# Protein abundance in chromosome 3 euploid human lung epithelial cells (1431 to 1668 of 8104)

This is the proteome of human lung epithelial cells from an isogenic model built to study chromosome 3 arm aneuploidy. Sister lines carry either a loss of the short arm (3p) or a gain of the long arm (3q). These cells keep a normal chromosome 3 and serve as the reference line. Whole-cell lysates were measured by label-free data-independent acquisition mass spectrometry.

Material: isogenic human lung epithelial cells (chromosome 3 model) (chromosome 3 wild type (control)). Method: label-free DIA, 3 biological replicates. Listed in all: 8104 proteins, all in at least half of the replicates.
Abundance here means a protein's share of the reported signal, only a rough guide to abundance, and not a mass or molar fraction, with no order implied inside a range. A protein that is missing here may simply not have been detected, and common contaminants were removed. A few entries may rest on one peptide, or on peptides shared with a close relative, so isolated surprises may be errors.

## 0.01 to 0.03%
  AAAS Aladin [Q9NRG9]
  ABI1 Abl interactor 1 [Q8IZP0]
  ABRAXAS2 BRISC complex subunit Abraxas 2 [Q15018]
  ACOT8 Acyl-coenzyme A thioesterase 8 [O14734]
  AGK Acylglycerol kinase, mitochondrial [Q53H12]
  AKAP12 A-kinase anchor protein 12 [Q02952]
  AKR1C1 Aldo-keto reductase family 1 member C1 [Q04828]
  ALDH16A1 Aldehyde dehydrogenase family 16 member A1 [Q8IZ83]
  ALDH2 Aldehyde dehydrogenase, mitochondrial [P05091]
  ALDH3A2 Aldehyde dehydrogenase family 3 member A2 [P51648]
  ALDH4A1 Delta-1-pyrroline-5-carboxylate dehydrogenase, mitochondrial [P30038]
  ALG5 Dolichyl-phosphate beta-glucosyltransferase [Q9Y673]
  ANGEL2 Protein angel homolog 2 [Q5VTE6]
  AP1G1 AP-1 complex subunit gamma-1 [O43747]
  AP1M2 AP-1 complex subunit mu-2 [Q9Y6Q5]
  AP3S1 AP-3 complex subunit sigma-1 [Q92572]
  ARL3 ADP-ribosylation factor-like protein 3 [P36405]
  ATP5F1E ATP synthase F(1) complex subunit epsilon, mitochondrial [P56381]
  ATP5IF1 ATPase inhibitor, mitochondrial [Q9UII2]
  BAG6 Large proline-rich protein BAG6 [P46379]
  BASP1 Brain acid soluble protein 1 [P80723]
  BOP1 Ribosome biogenesis protein BOP1 [Q14137]
  CAPNS2 Calpain small subunit 2 [Q96L46]
  CARS2 Probable cysteine--tRNA ligase, mitochondrial [Q9HA77]
  CAVIN2 Caveolae-associated protein 2 [O95810]
  CCAR1 Cell division cycle and apoptosis regulator protein 1 [Q8IX12]
  CD151 CD151 antigen [P48509]
  CD59 CD59 glycoprotein [P13987]
  CD63 CD63 antigen [P08962]
  CELF1 CUGBP Elav-like family member 1 [Q92879]
  CFL2 Cofilin-2 [Q9Y281]
  CHML Rab proteins geranylgeranyltransferase component A 2 [P26374]
  CHORDC1 Cysteine and histidine-rich domain-containing protein 1 [Q9UHD1]
  CLINT1 Clathrin interactor 1 [Q14677]
  CLUH Clustered mitochondria protein homolog [O75153]
  CMAS N-acylneuraminate cytidylyltransferase [Q8NFW8]
  CNP 2',3'-cyclic-nucleotide 3'-phosphodiesterase [P09543]
  COPS3 COP9 signalosome complex subunit 3 [Q9UNS2]
  COPZ1 Coatomer subunit zeta-1 [P61923]
  COX17 Cytochrome c oxidase copper chaperone [Q14061]
  CRYZ Quinone oxidoreductase [Q08257]
  CSDE1 Cold shock domain-containing protein E1 [O75534]
  CUL4B Cullin-4B [Q13620]
  CYTH4 Cytohesin-4 [Q9UIA0]
  DDX54 ATP-dependent RNA helicase DDX54 [Q8TDD1]
  DERL1 Derlin-1 [Q9BUN8]
  DHFR Dihydrofolate reductase [P00374]
  DKC1 H/ACA ribonucleoprotein complex subunit DKC1 [O60832]
  DR1 Protein Dr1 [Q01658]
  DRAP1 Dr1-associated corepressor [Q14919]
  DUS3L tRNA-dihydrouridine(47) synthase [NAD(P)(+)]-like [Q96G46]
  DYNC1I2 Cytoplasmic dynein 1 intermediate chain 2 [Q13409]
  DYNC1LI1 Cytoplasmic dynein 1 light intermediate chain 1 [Q9Y6G9]
  ECH1 Delta(3,5)-Delta(2,4)-dienoyl-CoA isomerase, mitochondrial [Q13011]
  EDC4 Enhancer of mRNA-decapping protein 4 [Q6P2E9]
  EEA1 Early endosome antigen 1 [Q15075]
  EGFR Epidermal growth factor receptor [P00533]
  EHD3 EH domain-containing protein 3 [Q9NZN3]
  EHD4 EH domain-containing protein 4 [Q9H223]
  EIF4EBP1 Eukaryotic translation initiation factor 4E-binding protein 1 [Q13541]
  ELP3 Elongator complex protein 3 [Q9H9T3]
  EMC1 ER membrane protein complex subunit 1 [Q8N766]
  EPB41L2 Band 4.1-like protein 2 [O43491]
  ERLIN2 Erlin-2 [O94905]
  EXOSC4 Exosome complex component RRP41 [Q9NPD3]
  EXOSC6 Exosome complex component MTR3 [Q5RKV6]
  FAM98A Protein FAM98A [Q8NCA5]
  FLAD1 FAD synthase [Q8NFF5]
  FTSJ3 pre-rRNA 2'-O-ribose RNA methyltransferase FTSJ3 [Q8IY81]
  FXR1 RNA-binding protein FXR1 [P51114]
  FXYD3 FXYD domain-containing ion transport regulator 3 [Q14802]
  GATC Glutamyl-tRNA(Gln) amidotransferase subunit C, mitochondrial [O43716]
  GGH Gamma-glutamyl hydrolase [Q92820]
  GLB1 Beta-galactosidase [P16278]
  GLRX5 Glutaredoxin-related protein 5, mitochondrial [Q86SX6]
  GLS Glutaminase kidney isoform, mitochondrial [O94925]
  GNAI3 Guanine nucleotide-binding protein G(i) subunit alpha-3 [P08754]
  GNS N-acetylglucosamine-6-sulfatase [P15586]
  GOLT1B Vesicle transport protein GOT1B [Q9Y3E0]
  GPT2 Alanine aminotransferase 2 [Q8TD30]
  GRB2 Growth factor receptor-bound protein 2 [P62993]
  GRIPAP1 GRIP1-associated protein 1 [Q4V328]
  GRN Progranulin [P28799]
  GSPT1 Eukaryotic peptide chain release factor GTP-binding subunit ERF3A [P15170]
  GTF2I General transcription factor II-I [P78347]
  GYG1 Glycogenin-1 [P46976]
  HCFC1 Host cell factor 1 [P51610]
  HEXIM1 Protein HEXIM1 [O94992]
  HIGD1A HIG1 domain family member 1A, mitochondrial [Q9Y241]
  HPCAL1 Hippocalcin-like protein 1 [P37235]
  HSDL2 Hydroxysteroid dehydrogenase-like protein 2 [Q6YN16]
  IARS2 Isoleucine--tRNA ligase, mitochondrial [Q9NSE4]
  IDE Insulin-degrading enzyme [P14735]
  IK Protein Red [Q13123]
  IMP3 U3 small nucleolar ribonucleoprotein protein IMP3 [Q9NV31]
  IPO9 Importin-9 [Q96P70]
  ISOC2 Isochorismatase domain-containing protein 2 [Q96AB3]
  LAMC1 Laminin subunit gamma-1 [P11047]
  LAP3 Cytosol aminopeptidase [P28838]
  LARP4B La-related protein 4B [Q92615]
  LIN7A Protein lin-7 homolog A [O14910]
  LIN7C Protein lin-7 homolog C [Q9NUP9]
  LUC7L Putative RNA-binding protein Luc7-like 1 [Q9NQ29]
  M6PR Cation-dependent mannose-6-phosphate receptor [P20645]
  MGST3 Glutathione S-transferase 3, mitochondrial [O14880]
  MMAB Corrinoid adenosyltransferase MMAB [Q96EY8]
  MOB4 MOB-like protein phocein [Q9Y3A3]
  MRGPRG Mas-related G-protein coupled receptor member G [Q86SM5]
  MRPL17 Large ribosomal subunit protein bL17m [Q9NRX2]
  MRPL19 Large ribosomal subunit protein bL19m [P49406]
  MRPL23 Large ribosomal subunit protein uL23m [Q16540]
  MRPS27 Small ribosomal subunit protein mS27 [Q92552]
  MRPS28 Small ribosomal subunit protein bS1m [Q9Y2Q9]
  MRPS35 Small ribosomal subunit protein mS35 [P82673]
  MRPS6 Small ribosomal subunit protein bS6m [P82932]
  MRRF Ribosome-recycling factor, mitochondrial [Q96E11]
  MTHFD2 Bifunctional methylenetetrahydrofolate dehydrogenase/cyclohydrolase, mitochondrial [P13995]
  MYOF Myoferlin [Q9NZM1]
  NCOA5 Nuclear receptor coactivator 5 [Q9HCD5]
  NDUFA13 NADH dehydrogenase [ubiquinone] 1 alpha subcomplex subunit 13 [Q9P0J0]
  NDUFAF4 NADH dehydrogenase [ubiquinone] 1 alpha subcomplex assembly factor 4 [Q9P032]
  NDUFB10 NADH dehydrogenase [ubiquinone] 1 beta subcomplex subunit 10 [O96000]
  NIT1 Deaminated glutathione amidase [Q86X76]
  NOC2L Nucleolar complex protein 2 homolog [Q9Y3T9]
  NOL9 Polynucleotide 5'-hydroxyl-kinase NOL9 [Q5SY16]
  NOMO2 BOS complex subunit NOMO2 [Q5JPE7]
  NPM3 Nucleoplasmin-3 [O75607]
  NTMT1 N-terminal Xaa-Pro-Lys N-methyltransferase 1 [Q9BV86]
  NUCKS1 Nuclear ubiquitous casein and cyclin-dependent kinase substrate 1 [Q9H1E3]
  NUDCD2 NudC domain-containing protein 2 [Q8WVJ2]
  NUDT1 Oxidized purine nucleoside triphosphate hydrolase [P36639]
  NUP155 Nuclear pore complex protein Nup155 [O75694]
  NUP98 Nuclear pore complex protein Nup98-Nup96 [P52948]
  NXN Nucleoredoxin [Q6DKJ4]
  OGA Protein O-GlcNAcase [O60502]
  P4HA1 Prolyl 4-hydroxylase subunit alpha-1 [P13674]
  PAIP1 Polyadenylate-binding protein-interacting protein 1 [Q9H074]
  PAK2 Serine/threonine-protein kinase PAK 2 [Q13177]
  PARVB Beta-parvin [Q9HBI1]
  PCBD1 Pterin-4-alpha-carbinolamine dehydratase [P61457]
  PCYOX1 Prenylcysteine oxidase 1 [Q9UHG3]
  PDCD4 Programmed cell death protein 4 [Q53EL6]
  PDLIM5 PDZ and LIM domain protein 5 [Q96HC4]
  PELP1 Proline-, glutamic acid- and leucine-rich protein 1 [Q8IZL8]
  PGM2 Phosphopentomutase [Q96G03]
  PKP2 Plakophilin-2 [Q99959]
  PNPO Pyridoxine-5'-phosphate oxidase [Q9NVS9]
  POFUT1 GDP-fucose protein O-fucosyltransferase 1 [Q9H488]
  POLE DNA polymerase epsilon catalytic subunit A [Q07864]
  POLR1C DNA-directed RNA polymerases I and III subunit RPAC1 [O15160]
  POLR1G DNA-directed RNA polymerase I subunit RPA34 [O15446]
  PPCS Phosphopantothenate--cysteine ligase [Q9HAB8]
  PPID Peptidyl-prolyl cis-trans isomerase D [Q08752]
  PPIG Peptidyl-prolyl cis-trans isomerase G [Q13427]
  PPP1R13L RelA-associated inhibitor [Q8WUF5]
  PPP2R2A Serine/threonine-protein phosphatase 2A 55 kDa regulatory subunit B alpha isoform [P63151]
  PPP2R5D Serine/threonine-protein phosphatase 2A 56 kDa regulatory subunit delta isoform [Q14738]
  PRPF31 U4/U6 small nuclear ribonucleoprotein Prp31 [Q8WWY3]
  PRPF4 U4/U6 small nuclear ribonucleoprotein Prp4 [O43172]
  PRPF40A Pre-mRNA-processing factor 40 homolog A [O75400]
  PRRC2A Protein PRRC2A [P48634]
  PRRC2C Protein PRRC2C [Q9Y520]
  PSMD9 26S proteasome non-ATPase regulatory subunit 9 [O00233]
  PSMG1 Proteasome assembly chaperone 1 [O95456]
  PUM3 Pumilio homolog 3 [Q15397]
  PYCARD Apoptosis-associated speck-like protein containing a CARD [Q9ULZ3]
  PYM1 Partner of Y14 and mago [Q9BRP8]
  RAB18 Ras-related protein Rab-18 [Q9NP72]
  RAB21 Ras-related protein Rab-21 [Q9UL25]
  RABGGTA Geranylgeranyl transferase type-2 subunit alpha [Q92696]
  RABL6 Rab-like protein 6 [Q3YEC7]
  RANBP2 E3 SUMO-protein ligase RanBP2 [P49792]
  RAVER1 Ribonucleoprotein PTB-binding 1 [Q8IY67]
  RBM10 RNA-binding protein 10 [P98175]
  RDH11 Retinol dehydrogenase 11 [Q8TC12]
  REEP5 Receptor expression-enhancing protein 5 [Q00765]
  RETSAT All-trans-retinol 13,14-reductase [Q6NUM9]
  RFC1 Replication factor C subunit 1 [P35251]
  RO60 RNA-binding protein RO60 [P10155]
  RPA3 Replication protein A 14 kDa subunit [P35244]
  RRP1B Ribosomal RNA processing protein 1 homolog B [Q14684]
  RRP9 U3 small nucleolar RNA-interacting protein 2 [O43818]
  RTCA RNA 3'-terminal phosphate cyclase [O00442]
  SAE1 SUMO-activating enzyme subunit 1 [Q9UBE0]
  SAR1B Small COPII coat GTPase SAR1B [Q9Y6B6]
  SCAF11 Protein SCAF11 [Q99590]
  SCYL2 SCY1-like protein 2 [Q6P3W7]
  SEC13 Protein SEC13 homolog [P55735]
  SEC22B Vesicle-trafficking protein SEC22b [O75396]
  SELENOH Selenoprotein H [Q8IZQ5]
  SEPHS1 Selenide, water dikinase 1 [P49903]
  SF3A2 Splicing factor 3A subunit 2 [Q15428]
  SF3A3 Splicing factor 3A subunit 3 [Q12874]
  SGTA Small glutamine-rich tetratricopeptide repeat-containing protein alpha [O43765]
  SKIC8 Superkiller complex protein 8 [Q9GZS3]
  SLC1A4 Neutral amino acid transporter A [P43007]
  SLC25A13 Electrogenic aspartate/glutamate antiporter SLC25A13, mitochondrial [Q9UJS0]
  SMC1A Structural maintenance of chromosomes protein 1A [Q14683]
  SNRNP40 U5 small nuclear ribonucleoprotein 40 kDa protein [Q96DI7]
  SNRPC U1 small nuclear ribonucleoprotein C [P09234]
  SNW1 SNW domain-containing protein 1 [Q13573]
  SNX5 Sorting nexin-5 [Q9Y5X3]
  SOD2 Superoxide dismutase [Mn], mitochondrial [P04179]
  SSR3 Translocon-associated protein subunit gamma [Q9UNL2]
  STK24 Serine/threonine-protein kinase 24 [Q9Y6E0]
  STK4 Serine/threonine-protein kinase 4 [Q13043]
  TAGLN3 Transgelin-3 [Q9UI15]
  TBCB Tubulin-folding cofactor B [Q99426]
  THOC2 THO complex subunit 2 [Q8NI27]
  TIMM10 Mitochondrial import inner membrane translocase subunit Tim10 [P62072]
  TIMM50 Mitochondrial import inner membrane translocase subunit TIM50 [Q3ZCQ8]
  TIMM8A Mitochondrial import inner membrane translocase subunit Tim8 A [O60220]
  TK1 Thymidine kinase, cytosolic [P04183]
  TMED5 Transmembrane emp24 domain-containing protein 5 [Q9Y3A6]
  TOP2A DNA topoisomerase 2-alpha [P11388]
  TP53I3 Quinone oxidoreductase PIG3 [Q53FA7]
  TPM1 Tropomyosin alpha-1 chain [P09493]
  TRA2A Transformer-2 protein homolog alpha [Q13595]
  TRIP13 Pachytene checkpoint protein 2 homolog [Q15645]
  TRMT61A tRNA (adenine(58)-N(1))-methyltransferase catalytic subunit TRMT61A [Q96FX7]
  TSFM Elongation factor Ts, mitochondrial [P43897]
  UBA3 NEDD8-activating enzyme E1 catalytic subunit [Q8TBC4]
  UBE2D2 Ubiquitin-conjugating enzyme E2 D2 [P62837]
  UCHL3 Ubiquitin carboxyl-terminal hydrolase isozyme L3 [P15374]
  UNC45A Protein unc-45 homolog A [Q9H3U1]
  UQCC1 Ubiquinol-cytochrome c reductase complex assembly factor 1 [Q9NVA1]
  UQCRH Cytochrome b-c1 complex subunit 6, mitochondrial [P07919]
  USO1 General vesicular transport factor p115 [O60763]
  USP10 Ubiquitin carboxyl-terminal hydrolase 10 [Q14694]
  UTP14A U3 small nucleolar RNA-associated protein 14 homolog A [Q9BVJ6]
  VAMP8 Vesicle-associated membrane protein 8 [Q9BV40]
  VMA21 Vacuolar ATPase assembly integral membrane protein VMA21 [Q3ZAQ7]
  VPS4A Vacuolar protein sorting-associated protein 4A [Q9UN37]
  WRAP53 Telomerase Cajal body protein 1 [Q9BUR4]
  XPNPEP1 Xaa-Pro aminopeptidase 1 [Q9NQW7]
  YARS2 Tyrosine--tRNA ligase, mitochondrial [Q9Y2Z4]
  YES1 Tyrosine-protein kinase Yes [P07947]
  ZFYVE19 Abscission/NoCut checkpoint regulator [Q96K21]